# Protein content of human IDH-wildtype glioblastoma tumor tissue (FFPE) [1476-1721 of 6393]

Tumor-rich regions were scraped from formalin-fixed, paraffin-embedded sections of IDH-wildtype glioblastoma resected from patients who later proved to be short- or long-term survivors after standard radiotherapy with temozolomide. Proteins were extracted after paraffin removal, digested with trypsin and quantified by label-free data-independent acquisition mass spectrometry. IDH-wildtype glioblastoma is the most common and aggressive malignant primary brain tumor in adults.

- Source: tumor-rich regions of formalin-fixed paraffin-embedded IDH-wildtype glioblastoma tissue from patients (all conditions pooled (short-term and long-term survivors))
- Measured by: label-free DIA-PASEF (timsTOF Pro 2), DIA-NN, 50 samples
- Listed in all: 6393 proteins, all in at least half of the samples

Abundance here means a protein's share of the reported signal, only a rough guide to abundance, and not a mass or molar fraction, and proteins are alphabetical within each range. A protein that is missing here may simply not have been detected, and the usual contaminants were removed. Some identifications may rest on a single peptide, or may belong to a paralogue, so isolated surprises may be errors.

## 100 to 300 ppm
- 2022-03-02
- ABCB8, Mitochondrial potassium channel ATP-binding subunit [Q9NUT2]
- ABCE1, ATP-binding cassette sub-family E member 1 [P61221]
- ABHD10, Palmitoyl-protein thioesterase ABHD10, mitochondrial [Q9NUJ1]
- ACIN1, Apoptotic chromatin condensation inducer in the nucleus [Q9UKV3]
- ACSS1, Acetyl-coenzyme A synthetase 2-like, mitochondrial [Q9NUB1]
- ADGB, Androglobin [Q8N7X0]
- ADPRHL2
- AIFM1, Apoptosis-inducing factor 1, mitochondrial [O95831]
- AIMP2, Aminoacyl tRNA synthase complex-interacting multifunctional protein 2 [Q13155]
- ALAD, Delta-aminolevulinic acid dehydratase [P13716]
- APPL1, DCC-interacting protein 13-alpha [Q9UKG1]
- ARPC1B, Actin-related protein 2/3 complex subunit 1B [O15143]
- ASPH, Aspartyl/asparaginyl beta-hydroxylase [Q12797]
- ASS1, Argininosuccinate synthase [P00966]
- ATL3, Atlastin-3 [Q6DD88]
- ATP1B3, Sodium/potassium-transporting ATPase subunit beta-3 [P54709]
- ATP5J
- ATP6V1D, V-type proton ATPase subunit D [Q9Y5K8]
- BCAM, Basal cell adhesion molecule [P50895]
- BCL2L13, Bcl-2-like protein 13 [Q9BXK5]
- BDH1, D-beta-hydroxybutyrate dehydrogenase, mitochondrial [Q02338]
- BDH2, Dehydrogenase/reductase SDR family member 6 [Q9BUT1]
- BPNT1, 3'(2'),5'-bisphosphate nucleotidase 1 [O95861]
- BTF3L4, Transcription factor BTF3 homolog 4 [Q96K17]
- BZW1, eIF5-mimic protein 2 [Q7L1Q6]
- CAPRIN1, Caprin-1 [Q14444]
- CASK, Peripheral plasma membrane protein CASK [O14936]
- CASP3, Caspase-3 [P42574]
- CASP8, Caspase-8 [Q14790]
- CAST, Calpastatin [P20810]
- CCDC18, Coiled-coil domain-containing protein 18 [Q5T9S5]
- CCDC47, PAT complex subunit CCDC47 [Q96A33]
- CD74, HLA class II histocompatibility antigen gamma chain [P04233]
- CDC42EP4, Cdc42 effector protein 4 [Q9H3Q1]
- CDK5, Cyclin-dependent kinase 5 [Q00535]
- CDKN2C, Cyclin-dependent kinase 4 inhibitor C [P42773]
- CEPT1, Choline/ethanolaminephosphotransferase 1 [Q9Y6K0]
- CERS1, Ceramide synthase 1 [P27544]
- CFB, Complement factor B [P00751]
- CHMP1A, Charged multivesicular body protein 1a [Q9HD42]
- CHMP3, Charged multivesicular body protein 3 [Q9Y3E7]
- CNOT1, CCR4-NOT transcription complex subunit 1 [A5YKK6]
- COPS3, COP9 signalosome complex subunit 3 [Q9UNS2]
- COPZ1, Coatomer subunit zeta-1 [P61923]
- CORO7, Coronin-7 [P57737]
- CPNE2, Copine-2 [Q96FN4]
- CPQ, Carboxypeptidase Q [Q9Y646]
- CPSF3L
- CPSF7, Cleavage and polyadenylation specificity factor subunit 7 [Q8N684]
- CRYM, Ketimine reductase mu-crystallin [Q14894]
- CSNK2B, Casein kinase II subunit beta [P67870]
- CTBP1, C-terminal-binding protein 1 [Q13363]
- CTSC, Dipeptidyl peptidase 1 [P53634]
- DARS
- DARS2, Aspartate--tRNA ligase, mitochondrial [Q6PI48]
- DCAKD, Dephospho-CoA kinase domain-containing protein [Q8WVC6]
- DCTN4, Dynactin subunit 4 [Q9UJW0]
- DDR1, Epithelial discoidin domain-containing receptor 1 [Q08345]
- DDX46, Probable ATP-dependent RNA helicase DDX46 [Q7L014]
- DEK, Protein DEK [P35659]
- DHCR7, 7-dehydrocholesterol reductase [Q9UBM7]
- DIABLO, Diablo IAP-binding mitochondrial protein [Q9NR28]
- DNAJB11, DnaJ homolog subfamily B member 11 [Q9UBS4]
- DNAJC13, DnaJ homolog subfamily C member 13 [O75165]
- DNASE2, Deoxyribonuclease-2-alpha [O00115]
- DPYD, Dihydropyrimidine dehydrogenase [NADP(+)] [Q12882]
- DTNA, Dystrobrevin alpha [Q9Y4J8]
- ECM1, Extracellular matrix protein 1 [Q16610]
- EIF2S2, Eukaryotic translation initiation factor 2 subunit 2 [P20042]
- ENPP6, Glycerophosphocholine cholinephosphodiesterase ENPP6 [Q6UWR7]
- ENTPD1, Ectonucleoside triphosphate diphosphohydrolase 1 [P49961]
- EPB41, Protein 4.1 [P11171]
- EPB42, Protein 4.2 [P16452]
- EPHA2, Ephrin type-A receptor 2 [P29317]
- ERI3, ERI1 exoribonuclease 3 [O43414]
- ERLIN2, Erlin-2 [O94905]
- FBL, rRNA 2'-O-methyltransferase fibrillarin [P22087]
- FBLN1, Fibulin-1 [P23142]
- FDXR, NADPH:adrenodoxin oxidoreductase, mitochondrial [P22570]
- FERMT2, Fermitin family homolog 2 [Q96AC1]
- FKBP1B, Peptidyl-prolyl cis-trans isomerase FKBP1B [P68106]
- FMNL2, Formin-like protein 2 [Q96PY5]
- G3BP2, Ras GTPase-activating protein-binding protein 2 [Q9UN86]
- GAMT, Guanidinoacetate N-methyltransferase [Q14353]
- GAPVD1, GTPase-activating protein and VPS9 domain-containing protein 1 [Q14C86]
- GCLC, Glutamate--cysteine ligase catalytic subunit [P48506]
- GDA, Guanine deaminase [Q9Y2T3]
- GLG1, Golgi apparatus protein 1 [Q92896]
- GMPPB, Mannose-1-phosphate guanylyltransferase catalytic subunit beta [Q9Y5P6]
- GNL1, Guanine nucleotide-binding protein-like 1 [P36915]
- GPD1, Glycerol-3-phosphate dehydrogenase [NAD(+)], cytoplasmic [P21695]
- GPRC5B, G-protein coupled receptor family C group 5 member B [Q9NZH0]
- GSR, Glutathione reductase, mitochondrial [P00390]
- GTF2I, General transcription factor II-I [P78347]
- HGS, Hepatocyte growth factor-regulated tyrosine kinase substrate [O14964]
- HIP1, Huntingtin-interacting protein 1 [O00291]
- HLA-DRB1, HLA class II histocompatibility antigen, DRB1 beta chain [P01911]
- HMOX1, Heme oxygenase 1 [P09601]
- HMOX2, Heme oxygenase 2 [P30519]
- HNRNPA0, Heterogeneous nuclear ribonucleoprotein A0 [Q13151]
- HSPA12A, Heat shock 70 kDa protein 12A [O43301]
- HSPA6, Heat shock 70 kDa protein 6 [P17066]
- HSPBP1, Hsp70-binding protein 1 [Q9NZL4]
- HVCN1, Voltage-gated hydrogen channel 1 [Q96D96]
- IARS2, Isoleucine--tRNA ligase, mitochondrial [Q9NSE4]
- IDH3G, Isocitrate dehydrogenase [NAD] subunit gamma, mitochondrial [P51553]
- IER3IP1, Immediate early response 3-interacting protein 1 [Q9Y5U9]
- IGFBP5, Insulin-like growth factor-binding protein 5 [P24593]
- INPP1, Inositol polyphosphate 1-phosphatase [P49441]
- ITGA5, Integrin alpha-5 [P08648]
- KPNA2, Importin subunit alpha-1 [P52292]
- KPNA6, Importin subunit alpha-7 [O60684]
- KTN1, Kinectin [Q86UP2]
- LAMC3, Laminin subunit gamma-3 [Q9Y6N6]
- LANCL2, LanC-like protein 2 [Q9NS86]
- LEMD2, LEM domain-containing protein 2 [Q8NC56]
- LPCAT1, Lysophosphatidylcholine acyltransferase 1 [Q8NF37]
- LRG1, Leucine-rich alpha-2-glycoprotein [P02750]
- LRRC59, Leucine-rich repeat-containing protein 59 [Q96AG4]
- LRWD1, Leucine-rich repeat and WD repeat-containing protein 1 [Q9UFC0]
- LUC7L2, Putative RNA-binding protein Luc7-like 2 [Q9Y383]
- MCM2, DNA replication licensing factor MCM2 [P49736]
- MGEA5
- MNDA, Myeloid cell nuclear differentiation antigen [P41218]
- MPST, 3-mercaptopyruvate sulfurtransferase [P25325]
- MT-ATP6, ATP synthase F(0) complex subunit a [P00846]
- MYH14, Myosin-14 [Q7Z406]
- MYO18A
- MYO5A, Unconventional myosin-Va [Q9Y4I1]
- NASP, Nuclear autoantigenic sperm protein [P49321]
- NAT14, Probable N-acetyltransferase 14 [Q8WUY8]
- NCDN, Neurochondrin [Q9UBB6]
- NCLN, BOS complex subunit NCLN [Q969V3]
- NCSTN, Nicastrin [Q92542]
- NDUFA2, NADH dehydrogenase [ubiquinone] 1 alpha subcomplex subunit 2 [O43678]
- NDUFB9, NADH dehydrogenase [ubiquinone] 1 beta subcomplex subunit 9 [Q9Y6M9]
- NEK9, Serine/threonine-protein kinase Nek9 [Q8TD19]
- NLGN3, Neuroligin-3 [Q9NZ94]
- NOP58, Nucleolar protein 58 [Q9Y2X3]
- NRGN, Neurogranin [Q92686]
- NRM, Nurim [Q8IXM6]
- NUP54, Nucleoporin p54 [Q7Z3B4]
- OAS3, 2'-5'-oligoadenylate synthase 3 [Q9Y6K5]
- OPA1, Dynamin-like GTPase OPA1, mitochondrial [O60313]
- OSGEP, tRNA N6-adenosine threonylcarbamoyltransferase [Q9NPF4]
- PACSIN2, Protein kinase C and casein kinase substrate in neurons protein 2 [Q9UNF0]
- PAG1, Phosphoprotein associated with glycosphingolipid-enriched microdomains 1 [Q9NWQ8]
- PALLD, Palladin [Q8WX93]
- PCCB, Propionyl-CoA carboxylase beta chain, mitochondrial [P05166]
- PCYOX1L, Prenylcysteine oxidase 1-like [Q8NBM8]
- PDE12, 2',5'-phosphodiesterase 12 [Q6L8Q7]
- PDXK, Pyridoxal kinase [O00764]
- PFDN1, Prefoldin subunit 1 [O60925]
- PHYHIP, Phytanoyl-CoA hydroxylase-interacting protein [Q92561]
- PIKFYVE, 1-phosphatidylinositol 3-phosphate 5-kinase [Q9Y2I7]
- PITHD1, PITH domain-containing protein 1 [Q9GZP4]
- PKN1, Serine/threonine-protein kinase N1 [Q16512]
- PLCD3, 1-phosphatidylinositol 4,5-bisphosphate phosphodiesterase delta-3 [Q8N3E9]
- PLTP, Phospholipid transfer protein [P55058]
- PLXNB2, Plexin-B2 [O15031]
- PML, Protein PML [P29590]
- PNPT1, Polyribonucleotide nucleotidyltransferase 1, mitochondrial [Q8TCS8]
- PPIF, Peptidyl-prolyl cis-trans isomerase F, mitochondrial [P30405]
- PPP2R5C, Serine/threonine-protein phosphatase 2A 56 kDa regulatory subunit gamma isoform [Q13362]
- PRPF19, Pre-mRNA-processing factor 19 [Q9UMS4]
- PRPF8, Pre-mRNA-processing-splicing factor 8 [Q6P2Q9]
- PSMF1, Proteasome inhibitor PI31 subunit [Q92530]
- PTGFRN, Prostaglandin F2 receptor negative regulator [Q9P2B2]
- PTGR2, Prostaglandin reductase 2 [Q8N8N7]
- PYGM, Glycogen phosphorylase, muscle form [P11217]
- QTRT1, Queuine tRNA-ribosyltransferase catalytic subunit 1 [Q9BXR0]
- RAB2B, Ras-related protein Rab-2B [Q8WUD1]
- RAB33B, Ras-related protein Rab-33B [Q9H082]
- RAB8B, Ras-related protein Rab-8B [Q92930]
- RAP2B, Ras-related protein Rap-2b [P61225]
- RBM12, RNA-binding protein 12 [Q9NTZ6]
- RCC2, Protein RCC2 [Q9P258]
- RPA2, Replication protein A 32 kDa subunit [P15927]
- RPL5, Large ribosomal subunit protein uL18 [P46777]
- RPL9, Large ribosomal subunit protein uL6 [P32969]
- RYR2, Ryanodine receptor 2 [Q92736]
- S100A1, Protein S100-A1 [P23297]
- S100A11, Protein S100-A11 [P31949]
- SACM1L, Phosphatidylinositol-3-phosphatase SAC1 [Q9NTJ5]
- SCIN, Scinderin [Q9Y6U3]
- SCP2, Sterol carrier protein 2 [P22307]
- SEC61A1, Protein transport protein Sec61 subunit alpha isoform 1 [P61619]
- SEL1L, Protein sel-1 homolog 1 [Q9UBV2]
- SERPINF2, Alpha-2-antiplasmin [P08697]
- SF3A2, Splicing factor 3A subunit 2 [Q15428]
- SIPA1, Signal-induced proliferation-associated protein 1 [Q96FS4]
- SLC25A24, Mitochondrial adenyl nucleotide antiporter SLC25A24 [Q6NUK1]
- SLC27A1, Long-chain fatty acid transport protein 1 [Q6PCB7]
- SLC30A7, Zinc transporter 7 [Q8NEW0]
- SLC44A1, Choline transporter-like protein 1 [Q8WWI5]
- SMAP1, Stromal membrane-associated protein 1 [Q8IYB5]
- SNAP23, Synaptosomal-associated protein 23 [O00161]
- SNX27, Sorting nexin-27 [Q96L92]
- SON, Protein SON [P18583]
- SORT1, Sortilin [Q99523]
- SPNS1, Protein spinster homolog 1 [Q9H2V7]
- SPP1, Osteopontin [P10451]
- SQRDL
- SRP54, Signal recognition particle subunit SRP54 [P61011]
- SRPRB, Signal recognition particle receptor subunit beta [Q9Y5M8]
- SRSF10, Serine/arginine-rich splicing factor 10 [O75494]
- SSR3, Translocon-associated protein subunit gamma [Q9UNL2]
- STXBP3, Syntaxin-binding protein 3 [O00186]
- SYN2, Synapsin-2 [Q92777]
- SYNE1, Nesprin-1 [Q8NF91]
- SYNGR1, Synaptogyrin-1 [O43759]
- TAP2, Antigen peptide transporter 2 [Q03519]
- TAPBP, Tapasin [O15533]
- TIMM44, Mitochondrial import inner membrane translocase subunit TIM44 [O43615]
- TLN2, Talin-2 [Q9Y4G6]
- TM9SF4, Transmembrane 9 superfamily member 4 [Q92544]
- TMEM123, Porimin [Q8N131]
- TMOD2, Tropomodulin-2 [Q9NZR1]
- TMX4, Thioredoxin-related transmembrane protein 4 [Q9H1E5]
- TNKS1BP1, 182 kDa tankyrase-1-binding protein [Q9C0C2]
- TNPO3, Transportin-3 [Q9Y5L0]
- TNR, Tenascin-R [Q92752]
- TOMM70A
- TOR1AIP1, Torsin-1A-interacting protein 1 [Q5JTV8]
- TRA2A, Transformer-2 protein homolog alpha [Q13595]
- TRIM47, E3 ubiquitin-protein ligase TRIM47 [Q96LD4]
- TSC22D4, TSC22 domain family protein 4 [Q9Y3Q8]
- TSN, Translin [Q15631]
- TSNAX, Translin-associated protein X [Q99598]
- TSSC1
- TTLL12, Tubulin--tyrosine ligase-like protein 12 [Q14166]
- TUBA8, Tubulin alpha-8 chain [Q9NY65]
- TXNRD1, Thioredoxin reductase 1, cytoplasmic [Q16881]
- UBR4, E3 ubiquitin-protein ligase UBR4 [Q5T4S7]
- UPF1, Regulator of nonsense transcripts 1 [Q92900]
- UTRN, Utrophin [P46939]
- VAMP2, Vesicle-associated membrane protein 2 [P63027]
- VPS16, Vacuolar protein sorting-associated protein 16 homolog [Q9H269]
- VPS4B, Vacuolar protein sorting-associated protein 4B [O75351]
- VWF, von Willebrand factor [P04275]
- WASL, Actin nucleation-promoting factor WASL [O00401]
- WFS1, Wolframin [O76024]
- XIRP1, Xin actin-binding repeat-containing protein 1 [Q702N8]
- XPNPEP1, Xaa-Pro aminopeptidase 1 [Q9NQW7]
- YARS